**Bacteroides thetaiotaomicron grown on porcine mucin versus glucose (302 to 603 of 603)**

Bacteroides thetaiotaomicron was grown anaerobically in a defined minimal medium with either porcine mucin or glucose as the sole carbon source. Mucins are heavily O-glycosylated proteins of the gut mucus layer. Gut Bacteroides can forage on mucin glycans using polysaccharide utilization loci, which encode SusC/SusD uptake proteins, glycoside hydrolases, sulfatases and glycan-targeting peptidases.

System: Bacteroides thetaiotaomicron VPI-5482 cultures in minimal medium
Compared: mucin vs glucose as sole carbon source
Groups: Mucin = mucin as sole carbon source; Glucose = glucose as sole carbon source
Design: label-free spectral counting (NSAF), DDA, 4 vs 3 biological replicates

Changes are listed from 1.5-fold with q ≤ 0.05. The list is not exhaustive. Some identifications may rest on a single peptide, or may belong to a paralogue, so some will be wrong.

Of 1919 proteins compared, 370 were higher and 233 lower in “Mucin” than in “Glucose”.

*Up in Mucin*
gene,accession,description,factor,replicates agreeing,q
AB6-1_Cage3_bin.98_01916,AB6-1_Cage3_bin.98_01916,,3.6x,4/4,0.004
BT_1769,Q8A6V7,"Putative alpha-1,2-mannosidase",3.6x,4/4,0.01
BT_4194,Q8A027,Putative integral membrane protein,3.5x,4/4,0.004
BT_4403,Q89ZH4,Putative anti-sigma factor,3.5x,4/4,0.01
BT_4756,Q89YH6,Response regulatory domain-containing protein,3.4x,4/4,0.01
BT_3908,Q8A0W3,AAA_5 domain-containing protein,3.4x,4/4,0.005
BT_4494,Q89Z83,N-acetyltransferase domain-containing protein,3.4x,4/4,0.01
sucC,Q8A9M7,Succinate--CoA ligase [ADP-forming] subunit beta,3.3x,4/4,0.002
BT_3638,Q8A1M3,Na+/H+ anti-porter,3.3x,4/4,0.01
BT_0928,Q8A989,Two-component system response regulator,3.3x,4/4,0.008
BT_4418,Q89ZF9,Cell division protein ZapA,3.3x,4/4,0.03
BT_3470,Q8A236,Putative dehydrogenase,3.3x,4/4,0.0009
BT_3340,Q8A2G5,Beta-galactosidase (EC 3.2.1.23) (Lactase),3.3x,4/4,0.003
BT_0781,Q8A9N4,DUF169 domain-containing protein,3.2x,4/4,0.01
BT_0408,Q8AAQ6,YtxH domain-containing protein,3.2x,4/4,0.0007
uxaB,Q8A9J0,Altronate oxidoreductase,3.2x,4/4,0.0004
BT_2040,Q8A646,Putative outer membrane efflux protein,3.2x,4/4,0.02
BT_4011,Q8A0L0,site-specific DNA-methyltransferase (adenine-specific) (EC 2.1.1.72),3.1x,4/4,0.008
BT_0647,Q8AA18,Thiamine phosphate pyrophosphorylase,3.1x,4/4,0.02
BT_2373,Q8A569,DUF3858 domain-containing protein,3.1x,4/4,0.02
BT_4508,Q89Z69,SEC-C motif-containing protein,3.1x,4/4,0.002
BT_0167,Q8ABE3,DUF86 domain-containing protein,3.1x,4/4,0.02
BT_0298,Q8AB14,Cation efflux system protein (Outer membrane protein),3.1x,4/4,0.004
lpxK,Q8A6K1,Tetraacyldisaccharide 4'-kinase,3.1x,4/4,0.005
BT_2946,Q8A3K8,Glycoside transferase family 4,3.1x,4/4,0.01
BT_1642,Q8A783,AAA-ATPase_like domain-containing protein,3.1x,4/4,0.01
BT_1784,Q8A6U2,DUF4286 family protein,3x,4/4,0.006
BT_1294,Q8A880,"Glycogen [starch] synthase, glycosyltransferase",3x,4/4,0.001
BT_2564,Q8A4N5,AhpC/TSA family protein,3x,4/4,0.002
BT_0792,Q8A9M3,Xylulose kinase (Xylulokinase),3x,4/4,0.02
BT_3364,Q8A2E1,"Tyrosine protein kinase, active site",2.9x,4/4,0.03
BT_0701,Q8A9W4,Putative ATPase/kinase,2.9x,4/4,0.001
BT_0685,Q8A9Y0,Putative Na+/H+ exchanger,2.9x,4/4,0.009
BT_1433,Q8A7U1,Putative oxidoreductase,2.9x,4/4,0.002
uxuA,Q8A7U2,Mannonate dehydratase,2.9x,4/4,0.002
BT_4010,Q8A0L1,ParB domain-containing protein,2.9x,4/4,0.05
BT_0776,Q8A9N9,DUF362 domain-containing protein,2.8x,4/4,0.02
BT_3697,Q8A1G4,"UDP-2,3-diacylglucosamine hydrolase",2.8x,4/4,0.02
cobB,Q8A3H9,NAD-dependent protein deacylase,2.8x,4/4,0.001
BT_4199,Q8A022,Putative transcriptional regulator,2.8x,4/4,0.03
BT_1872,Q8A6K9,Periplasmic beta-glucosidase,2.8x,4/4,0.02
BT_1334,Q8A840,PhoH-like protein,2.8x,4/4,0.0002
BT_0907,Q8A9A8,BatA,2.8x,4/4,0.003
BT_1697,Q8A728,Pyruvate carboxylase subunit B,2.7x,4/4,0.0003
araA,Q8AAW1,L-arabinose isomerase,2.7x,4/4,0.02
BT_2826,Q8A3X8,"Two-component system sensor histidine kinase/response regulator, hybrid (One component system)",2.7x,3/3,0.05
BT_2749,Q8A454,Putative membrane-associated HD superfamily hydrolase,2.7x,4/4,0.02
BT_0258,Q8AB53,Putative glucosamine-6-phosphate deaminase-like protein BT_0258,2.7x,4/4,0.0006
BT_2253,Q8A5I6,Putative outer membrane protein TolC,2.7x,4/4,0.04
BT_1115,Q8A8Q2,Aldo/keto reductase,2.7x,4/4,0.04
BT_1770,Q8A6V6,Putative transmembrane protein,2.6x,4/4,0.02
BT_1100,Q8A8R7,Alpha-glucan phosphorylase,2.6x,4/4,0.002
BT_1370,Q8A804,NAD dependent nucleotide-diphosphate-sugar epimerase,2.6x,4/4,0.004
BT_1425,Q8A7U9,DUF541 domain-containing protein,2.6x,4/4,0.02
BT_1528,Q8A7J6,histidine kinase (EC 2.7.13.3),2.6x,4/4,0.01
BT_2430,Q8A517,Hexokinase type III,2.6x,4/4,0.005
BT_0486,Q8AAH9,Altronate hydrolase,2.6x,4/4,0.003
xylA,Q8A9M2,Xylose isomerase,2.6x,4/4,0.005
BT_4536,Q89Z41,DUF5655 domain-containing protein,2.5x,4/4,0.008
BT_2146,Q8A5U2,4-alpha-glucanotransferase (EC 2.4.1.25) (Amylomaltase) (Disproportionating enzyme),2.5x,4/4,0.01
BT_3490,Q8A218,Putative ATPase,2.5x,4/4,0.02
BT_3366,Q8A2D9,Glycoside transferase family 2,2.5x,4/4,0.01
BT_0572,Q8AA93,Acetohydroxyacid synthase small subunit Related,2.5x,4/4,0.01
BT_2578,Q8A4M1,Beta-lactamase-like protein,2.5x,4/4,0.03
BT_0083,Q8ABM7,HEPN_RiboL-PSP domain-containing protein,2.5x,4/4,0.004
BT_4191,Q8A030,Transmembrane protein,2.4x,4/4,0.05
uxaC,Q8A9J2,Uronate isomerase,2.4x,4/4,0.005
purE,Q8A4S9,N5-carboxyaminoimidazole ribonucleotide mutase (N5-CAIR mutase) (EC 5.4.99.18) (5-(carboxyamino)imidazole ribonucleotide mutase),2.4x,4/4,0.01
BT_4445,Q89ZD2,AAA-ATPase_like domain-containing protein,2.4x,4/4,0.05
BT_3933,Q8A0T8,Chorismate mutase/prephenate dehydratase (TyrA),2.4x,4/4,0.004
BT_4375,Q89ZK2,Transcriptional regulator,2.3x,4/4,0.005
BT_1192,Q8A8H5,Putative xylanase,2.3x,4/4,0.02
BT_3692,Q8A1G9,phosphate acetyltransferase (EC 2.3.1.8),2.3x,4/4,0.009
gpmA1,Q8A8R2,"2,3-bisphosphoglycerate-dependent phosphoglycerate mutase 1",2.3x,4/4,0.004
BT_2662,Q8A4D7,Alpha-galactosidase (EC 3.2.1.22) (Melibiase),2.2x,4/4,0.009
BT_0770,Q8A9P5,YhcH/YjgK/YiaL family protein,2.2x,4/4,0.001
BT_0303,Q8AB09,Putative patatin-like phospholipase,2.2x,4/4,0.05
BT_3376,Q8A2C9,Nucleotide sugar transaminase,2.2x,4/4,0.02
atpG,Q8A9U6,ATP synthase gamma chain,2.2x,4/4,0.002
BT_4412,Q89ZG5,Transglutaminase-like protein,2.2x,4/4,0.01
BT_4350,Q89ZM7,Tetrapyrrole methylase family protein/MazG family,2.2x,4/4,0.008
BT_0938,Q8A979,HNH_5 domain-containing protein,2.2x,4/4,0.009
BT_2505,Q8A4U2,GntR family transcriptional regulator,2.2x,4/4,0.02
BT_3334,Q8A2H1,"Two-component system sensor histidine kinase/response regulator, hybrid (One-component system)",2.2x,4/4,0.03
atpD,Q8A9V4,ATP synthase subunit beta,2.1x,4/4,0.001
BT_0678,Q8A9Y7,Cation efflux system protein czcC,2.1x,4/4,0.03
BT_1297,Q8A877,V-type ATP synthase subunit D,2.1x,4/4,0.03
BT_0817,Q8A9J8,Lipoprotein,2.1x,4/4,0.02
BT_4530,Q89Z47,ATP-dependent DNA helicase recG,2.1x,4/4,0.01
BT_1203,Q8A8G4,Putative UDP-N-acetylglucosamine 2-epimerase,2.1x,4/4,0.04
BT_4254,Q89ZW7,Putative TPR domain protein,2.1x,4/4,0.02
tsaD,Q8A997,tRNA N6-adenosine threonylcarbamoyltransferase,2.1x,4/4,0.05
BT_4360,Q89ZL7,DUF3013 family protein,2.1x,4/4,0.008
BT_4053,Q8A0G8,Putative membrane transport protein,2.1x,4/4,0.05
atpF,Q8A9U9,ATP synthase subunit b,2.1x,4/4,0.004
BT_4361,Q89ZL6,Tetratricopeptide repeat protein,2.1x,4/4,0.03
BT_4507,Q89Z70,Beta-lactamase,2.1x,4/4,0.04
rpsF,Q8A5S5,Small ribosomal subunit protein bS6,2.1x,4/4,0.02
cysC,Q8AAQ1,Adenylyl-sulfate kinase,2.1x,4/4,0.03
BT_3971,Q8A0Q0,Glutathione peroxidase,2.1x,4/4,0.03
BT_3847,Q8A124,Peptidyl-prolyl cis-trans isomerase,2.1x,4/4,0.04
BT_3618,Q8A1P1,ATPase,2.1x,4/4,0.04
BT_1782,Q8A6U4,Putative phosphoesterase,2x,4/4,0.05
BT_2759,Q8A444,DUF2795 domain-containing protein,2x,4/4,0.02
BT_0631,Q8AA34,C_GCAxxG_C_C family protein,2x,4/4,0.05
BT_2388,Q8A554,ATP-binding protein,2x,4/4,0.006
BT_0571,Q8AA94,Phenylacetate-coenzyme A ligase (EC 6.2.1.30) (Phenylacetyl-CoA ligase),2x,4/4,0.01
BT_0455,Q8AAK9,Sialidase (Neuraminidase),1.9x,4/4,0.05
BT_0256,Q8AB55,Phage protein,1.9x,4/4,0.01
tal,Q8A767,Probable transaldolase,1.9x,4/4,0.04
BT_1161,Q8A8K6,Aminopeptidase,1.9x,4/4,0.02
hflX,Q8A5I1,GTPase HflX (GTP-binding protein HflX),1.9x,4/4,0.02
BT_2924,Q8A3N0,Acetyl-CoA synthetase,1.9x,4/4,0.02
BT_1871,Q8A6L0,Retaining alpha-galactosidase,1.9x,4/4,0.008
BT_0185,Q8ABC5,Stress responsive A/B barrel domain-like protein,1.9x,4/4,0.02
BT_1222,Q8A8E5,"6-phosphogluconate dehydrogenase, decarboxylating (EC 1.1.1.44)",1.9x,4/4,0.007
BT_1226,Q8A8E1,Putative long-chain-fatty-acid--CoA ligase,1.9x,4/4,0.006
gcvP,Q8A8M0,Glycine dehydrogenase (decarboxylating),1.9x,4/4,0.02
BT_2036,Q8A650,Zeta_toxin domain-containing protein,1.9x,4/4,0.04
BT_0680,Q8A9Y5,Cation efflux system protein czcA,1.8x,4/4,0.02
BT_1333,Q8A841,Putative dihydropyrimidine dehydrogenase,1.8x,4/4,0.005
BT_2071,Q8A615,Isocitrate dehydrogenase,1.8x,4/4,0.02
BT_4048,Q8A0H3,DUF1573 domain-containing protein,1.8x,4/4,0.03
BT_2782,Q8A422,Long-chain-fatty-acid--CoA ligase,1.8x,4/4,0.04
BT_4041,Q8A0I0,DUF349 domain-containing protein,1.7x,4/4,0.006
BT_3998,Q8A0M3,GTP pyrophosphokinase,1.7x,4/4,0.03
lowQ_bin.43_Cage2_BGKAALBD_00194,lowQ_bin.43_Cage2_BGKAALBD_00194,,1.7x,4/4,0.04
BT_1537,Q8A7I7,Putative NADH dehydrogenase,1.7x,4/4,0.03
BT_3551,Q8A1V7,Putative zinc protease,1.7x,4/4,0.01
BT_3294,Q8A2L1,Putative alpha-glucosidase,1.7x,4/4,0.02
BT_0555,Q8AAB0,Amidophosphoribosyltransferase,1.7x,4/4,0.05
BT_2834,Q8A3X0,Peptidyl-dipeptidase,1.7x,4/4,0.02
BT_2093,Q8A5Z3,Putative cytidylate kinase,1.7x,4/4,0.03
BT_4049,Q8A0H2,Putative ArgK protein with ATPase and kinase domains,1.6x,4/4,0.04
rsfS,Q8A0L3,Ribosomal silencing factor RsfS,1.6x,4/4,0.02
BT_2090,Q8A5Z6,Methylmalonyl-CoA mutase large subunit,1.6x,4/4,0.01
BT_2830,Q8A3X4,DNA-binding protein HU-beta,1.6x,4/4,0.004
BT_2091,Q8A5Z5,methylmalonyl-CoA mutase (EC 5.4.99.2),1.5x,4/4,0.03
BT_0630,Q8AA35,Exodeoxyribonuclease,1.5x,4/4,0.05
BT_0910,Q8A9A5,"Magnesium chelatase, subunit I",1.5x,4/4,0.02

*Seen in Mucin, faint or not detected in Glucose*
gene name,accession,protein,replicates detected
BT_1047,Q8A8X0,SusD homolog,4/4
BT_3869,Q8A102,UPF0246 protein BT_3869,4/4
BT_4040,Q8A0I1,Putative galactose oxidase,4/4
BT_0255,Q8AB56,UPF0033 domain-containing protein,4/4
BT_4681,Q89YQ0,Beta-hexosaminidase,4/4
BT_1632,Q8A793,Chitinase,4/4
BT_4202,Q8A019,Lipocalin-like domain-containing protein,4/4
BT_0483,Q8AAI1,SusC homolog,4/4
BT_4250,Q89ZX1,RNA polymerase ECF-type sigma factor,4/4
BT_0439,Q8AAM5,SusC homolog,4/4
BT_0135,Q8ABH5,HipA_2 domain-containing protein,4/4
BT_2810,Q8A3Z4,Metallophosphoesterase,4/4
BT_1631,Q8A794,SusC homolog,4/4
BT_0675,Q8A9Z0,N-acetylglucosamine-6-phosphate deacetylase,4/4
BT_4267,Q89ZV4,SusC homolog,4/4
BT_0451,Q8AAL3,SusD homolog,4/4
BT_3467,Q8A239,Putatuve glycosylhydrolase,4/4
BT_2939,Q8A3L5,Putative transcriptional regulator,4/4
BT_2560,Q8A4N9,SusC homolog,4/4
BT_0434,Q8AAN0,Pyridine nucleotide-disulphide oxidoreductase-like protein,4/4
BT_0683,Q8A9Y2,Alpha-glucosidase,4/4
BT_0582,Q8AA83,Transcriptional regulator PadR-like protein,4/4
BT_0176,Q8ABD4,DUF4375 domain-containing protein,4/4
BT_1287,Q8A887,DUF4840 domain-containing protein,4/4
BT_0676,Q8A9Y9,N-acetylglucosamine-6-phosphate deacetylase,4/4
BT_3311,Q8A2J4,SusD homolog,4/4
BT_3781,Q8A185,Metal-independent alpha-mannosidase,4/4
BT_3057,Q8A397,N-acetylgalactosamine-6-sulfatase,4/4
BT_0688,Q8A9X7,cAMP-binding domain (Catabolite gene activator) transcriptional regulator,4/4
BT_0354,Q8AAV8,NUDIX family hydrolase,4/4
buk,Q8A4P5,Probable butyrate kinase,4/4
BT_2624,Q8A4H5,DUF4361 domain-containing protein,4/4
BT_3209,Q8A2U6,SAM dependent methyltransferase-like protein,4/4
BT_0926,Q8A991,"ABC-type transport, permease protein",4/4
BT_4248,Q89ZX3,Putative anti-sigma factor,4/4
BT_4107,Q8A0B4,"Putative phosphotransferase enzyme II, C component",4/4

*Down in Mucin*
gene name,protein id,description,factor,replicates agreeing,q
BT_2077,Q8A609,Acetolactate synthase (EC 2.2.1.6),2.2x,4/4,0.004
BT_1152,Q8A8L5,D-3-phosphoglycerate dehydrogenase,2.2x,4/4,0.001
BT_4345,Q89ZN2,30S ribosomal protein S1,2.2x,4/4,0.0009
tpiA,Q8A0U2,Triosephosphate isomerase,2.2x,4/4,0.0009
BT_0225,Q8AB85,OMP_b-brl domain-containing protein,2.2x,4/4,0.04
BT_0914a,E7MCA4,DUF4295 domain-containing protein,2.2x,4/4,0.007
BT_1923,Q8A6G1,O-acetylhomoserine (Thiol)-lyase,2.2x,4/4,0.005
BT_1338,Q8A836,"dTDP-4-dehydrorhamnose 3,5-epimerase (EC 5.1.3.13) (Thymidine diphospho-4-keto-rhamnose 3,5-epimerase)",2.2x,3/3,0.03
trpC,Q8AAD6,Indole-3-glycerol phosphate synthase,2.2x,4/4,0.007
BT_0532,Q8AAD3,Anthranilate synthase component I,2.1x,4/4,0.003
BT_2229,Q8A5L0,Thioredoxin,2.1x,4/4,0.0009
rimP,Q8A2A3,Ribosome maturation factor RimP,2.1x,4/4,0.004
BT_0807,Q8A9K8,"DnaK suppressor protein, putative",2.1x,4/4,0.01
BT_4614,Q89YW7,META domain-containing protein,2.1x,4/4,0.002
BT_1685,Q8A740,Lactoylglutathione lyase and related protein,2.1x,4/4,0.002
BT_4310,Q89ZR6,NADPH-dependent glutamate synthase small chain,2.1x,4/4,0.002
BT_1573,Q8A7F1,Porin-like protein,2.1x,4/4,0.03
rpsJ,Q8A475,Small ribosomal subunit protein uS10,2.1x,4/4,0.002
BT_1916,Q8A6G8,Putative methylmalonyl-CoA decarboxylase biotin,2.1x,4/4,0.05
BT_3054,Q8A3A0,Succinate dehydrogenase flavoprotein subunit,2.1x,4/4,0.004
BT_1007,Q8A910,Putative lipoprotein,2.1x,4/4,0.03
BT_0418,Q8AAP6,Outer membrane porin F,2x,4/4,0.006
BT_4211,Q8A010,phosphoribosylformylglycinamidine cyclo-ligase (EC 6.3.3.1) (AIR synthase) (Phosphoribosyl-aminoimidazole synthetase),2x,4/4,0.01
ilvD,Q8A608,Dihydroxy-acid dehydratase,2x,4/4,0.01
gpmI,Q8A287,"2,3-bisphosphoglycerate-independent phosphoglycerate mutase",2x,4/4,0.005
rpsN,Q8A489,Small ribosomal subunit protein uS14,2x,4/4,0.001
BT_4693,Q89YN8,Cation efflux system protein,2x,4/4,0.03
BT_1757,Q8A6W9,Fructokinase,2x,4/4,0.04
cmk,Q8A626,Cytidylate kinase,2x,4/4,0.03
BT_4586,Q89YZ4,Histidine triad (HIT) protein,2x,4/4,0.02
pyrH,Q8A5J7,Uridylate kinase,2x,4/4,0.004
rplU,Q89ZR2,Large ribosomal subunit protein bL21,2x,4/4,0.007
BT_0154,Q8ABF6,Putative periplasmic protease,2x,4/4,0.04
BT_3823,Q8A144,Putative bacterioferritin-related protein,1.9x,4/4,0.002
nusG,Q8A464,Transcription termination/antitermination protein NusG,1.9x,4/4,0.01
BT_3802,Q8A165,Peptidyl-prolyl cis-trans isomerase (PPIase) (EC 5.2.1.8),1.9x,4/4,0.004
BT_3263,Q8A2P2,deoxyribose-phosphate aldolase (EC 4.1.2.4) (2-deoxy-D-ribose 5-phosphate aldolase),1.9x,4/4,0.004
rplC,Q8A476,Large ribosomal subunit protein uL3,1.9x,4/4,0.007
metAA,Q8A531,Homoserine O-acetyltransferase,1.9x,4/4,0.05
serC,Q8A8L4,Phosphoserine aminotransferase,1.9x,4/4,0.005
rpmB,Q8A999,Large ribosomal subunit protein bL28,1.9x,4/4,0.02
BT_2079,Q8A607,Peptidyl-prolyl cis-trans isomerase (EC 5.2.1.8),1.9x,4/4,0.02
pheS,Q8A756,Phenylalanine--tRNA ligase alpha subunit,1.9x,4/4,0.007
panD,Q89ZR7,Aspartate 1-decarboxylase,1.9x,4/4,0.01
rpsQ1,Q8A485,Small ribosomal subunit protein uS17A,1.9x,4/4,0.02
BT_2074,Q8A612,Acetohydroxy-acid isomeroreductase,1.9x,4/4,0.004
BT_1924,Q8A6G0,Putative metal-dependent hydrolase,1.9x,4/4,0.03
BT_4312,Q89ZR4,serine--tRNA ligase (EC 6.1.1.11) (Seryl-tRNA synthetase),1.9x,4/4,0.006
BT_2510,Q8A4T7,Malate dehydrogenase,1.9x,4/4,0.03
map,Q8A497,Methionine aminopeptidase (MAP) (MetAP) (EC 3.4.11.18) (Peptidase M),1.9x,4/4,0.01
BT_3193,Q8A2W2,Putative coenzyme A transferase,1.8x,4/4,0.007
BT_3406,Q8A299,ABC transporter permease,1.8x,4/4,0.02
BT_3569,Q8A1T9,SusC homolog,1.8x,4/4,0.01
BT_3560,Q8A1U8,TonB-dependent receptor,1.8x,4/4,0.01
lowQ_bin.43_Cage2_BGKAALBD_00540,lowQ_bin.43_Cage2_BGKAALBD_00540,,1.8x,4/4,0.002
BT_2403,Q8A541,Aspartokinase/homoserine dehydrogenase,1.8x,4/4,0.004
BT_0128,Q8ABI2,Lipoprotein,1.8x,4/4,0.03
rpmH,Q8A1F6,Large ribosomal subunit protein bL34,1.8x,4/4,0.01
BT_3999,Q8A0M2,Membrane-bound lytic murein transglycosylase D presursor,1.8x,4/4,0.02
BT_3568,Q8A1U0,SusD homolog,1.8x,4/4,0.01
guaB,Q8A126,Inosine-5'-monophosphate dehydrogenase (IMP dehydrogenase) (IMPD) (IMPDH) (EC 1.1.1.205),1.8x,4/4,0.02
BT_1688,Q8A737,Biotin carboxyl carrier protein (BCCP),1.8x,4/4,0.01
BT_1969,Q8A6B5,NADP-dependent malate dehydrogenase,1.8x,4/4,0.02
BT_1979,Q8A6A6,Meso-diaminopimelate D-dehydrogenase (DAPDH) (Meso-DAP dehydrogenase) (EC 1.4.1.16),1.8x,4/4,0.004
lysA,Q8A800,Diaminopimelate decarboxylase,1.8x,4/4,0.01
rpsU,E7MCA7,30S ribosomal protein S21,1.8x,4/4,0.02
nqrA,Q8A8K7,Na(+)-translocating NADH-quinone reductase subunit A,1.8x,4/4,0.008
BT_2817,Q8A3Y7,Putative TonB-dependent receptor,1.8x,4/4,0.02
BT_1259,Q8A8A8,Choloylglycine hydrolase,1.8x,4/4,0.02
ychF,Q8A339,Ribosome-binding ATPase YchF,1.8x,4/4,0.01
BT_1439,Q8A7T5,SusD homolog,1.8x,4/4,0.02
BT_0883,Q8A9D2,zf-RING_7 domain-containing protein,1.8x,4/4,0.01
BT_0187,Q8ABC3,Possible Pirin family protein,1.8x,4/4,0.02
BT_1680,Q8A745,Putative NADH dehydrogenase/NAD(P)H nitroreductase,1.8x,4/4,0.04
BT_3743,Q8A1C3,DUF5018 domain-containing protein,1.7x,4/4,0.03
groES,Q8A6P7,Co-chaperonin GroES,1.7x,4/4,0.04
rplX,Q8A487,Large ribosomal subunit protein uL24,1.7x,4/4,0.04
BT_0885,Q8A9D0,Putative cation efflux pump,1.7x,4/4,0.04
rplB,Q8A479,Large ribosomal subunit protein uL2,1.7x,4/4,0.02
BT_1363,Q8A811,DNA Pol III Epsilon Chain,1.7x,4/4,0.02
menB,Q89YM9,"1,4-dihydroxy-2-naphthoyl-CoA synthase (DHNA-CoA synthase) (EC 4.1.3.36)",1.7x,4/4,0.02
BT_1440,Q8A7T4,SusC homolog,1.7x,4/4,0.02
BT_2156,Q8A5T2,Putative sugar phosphate isomerase/epimerase,1.7x,4/4,0.02
der,Q8A135,GTPase Der,1.7x,4/4,0.02
fabH2,Q8A137,Beta-ketoacyl-[acyl-carrier-protein] synthase III 2,1.7x,4/4,0.01
fusA,Q8A474,Elongation factor G,1.7x,4/4,0.007
BT_0577,Q8AA88,LysM-repeat protein,1.7x,4/4,0.03
BT_2841,Q8A3W3,Pyruvate kinase (EC 2.7.1.40),1.7x,4/4,0.01
lysS,Q8A5W4,Lysine--tRNA ligase,1.7x,4/4,0.01
rpmI,Q8AAP0,Large ribosomal subunit protein bL35,1.7x,4/4,0.01
nagB,Q8A094,Glucosamine-6-phosphate deaminase,1.7x,4/4,0.05
proS,Q8A988,Proline--tRNA ligase,1.6x,4/4,0.01
purA,Q8A6N4,Adenylosuccinate synthetase,1.6x,4/4,0.006
infB,Q8A2A1,Translation initiation factor IF-2,1.6x,4/4,0.02
glyQS,Q8A1P8,Glycine--tRNA ligase (EC 6.1.1.14) (Glycyl-tRNA synthetase) (GlyRS),1.6x,4/4,0.03
gyrB,Q8A277,DNA gyrase subunit B (EC 5.6.2.2),1.6x,4/4,0.02
BT_2978,Q8A3H6,Transcriptional regulator,1.6x,4/4,0.009
rpmD,Q8A494,Large ribosomal subunit protein uL30,1.6x,4/4,0.01
BT_2437,Q8A510,DUF4136 domain-containing protein,1.6x,4/4,0.02
BT_0748,Q8A9R7,ribose-phosphate diphosphokinase (EC 2.7.6.1) (Phosphoribosyl pyrophosphate synthase),1.6x,4/4,0.01
purD,Q8A2Q2,Phosphoribosylamine--glycine ligase (EC 6.3.4.13) (GARS) (Glycinamide ribonucleotide synthetase) (Phosphoribosylglycinamide synthetase),1.6x,4/4,0.02
BT_3872,Q8A0Z9,Pseudouridine synthase (EC 5.4.99.-),1.6x,4/4,0.02
dnaK,Q89YW6,Chaperone protein DnaK,1.6x,4/4,0.01
BT_0261,Q8AB50,Relaxosome protein TraM,1.6x,4/4,0.02
BT_1238,Q8A8C9,Putative RNA binding protein with S1 RNA-binding domain,1.6x,4/4,0.05
rpsM,Q8A499,Small ribosomal subunit protein uS13,1.6x,4/4,0.04
BT_1185,Q8A8I2,OmpA-related protein,1.6x,4/4,0.02
BT_1579,Q8A7E5,DUF4468 domain-containing protein,1.6x,4/4,0.03
clpB,Q89YY3,Chaperone protein ClpB,1.6x,4/4,0.02
pfkA2,Q8A624,ATP-dependent 6-phosphofructokinase 2,1.6x,4/4,0.03
rpsO,Q8A418,Small ribosomal subunit protein uS15,1.6x,4/4,0.02
BT_2415,Q8A529,Aminotransferase (EC 2.6.1.-),1.6x,4/4,0.03
pgk,Q8A753,Phosphoglycerate kinase,1.6x,4/4,0.01
BT_2687,Q8A4B6,Cation efflux system protein,1.6x,4/4,0.03
BT_3841,Q8A130,FKBP-type peptidyl-prolyl cis-transisomerase (Trigger factor),1.5x,4/4,0.03
rpmC,Q8A484,Large ribosomal subunit protein uL29,1.5x,4/4,0.02
amb_Cage1_bin.62_01037,amb_Cage1_bin.62_01037,,1.5x,4/4,0.01
leuA,Q8A6L6,2-isopropylmalate synthase (EC 2.3.3.13) (Alpha-IPM synthase) (Alpha-isopropylmalate synthase),1.5x,4/4,0.02
BT_4205,Q8A016,Acyl-[acyl-carrier-protein]--UDP-N-acetylglucosamine O-acyltransferase,1.5x,4/4,0.03
pnp,Q8A4N6,Polyribonucleotide nucleotidyltransferase,1.5x,4/4,0.02
BT_0970,Q8A947,D-ribitol-5-phosphate phosphatase,1.5x,4/4,0.02
BT_4371,Q89ZK6,Peptidyl-prolyl cis-trans isomerase,1.5x,4/4,0.02
BT_1375,Q8A7Z9,Aspartokinase (EC 2.7.2.4),1.5x,4/4,0.03
rpoC,Q8A470,DNA-directed RNA polymerase subunit beta',1.5x,4/4,0.02
purL,Q8A6Z2,Phosphoribosylformylglycinamidine synthase,1.5x,4/4,0.02
adk,Q89ZJ0,Adenylate kinase,1.5x,4/4,0.03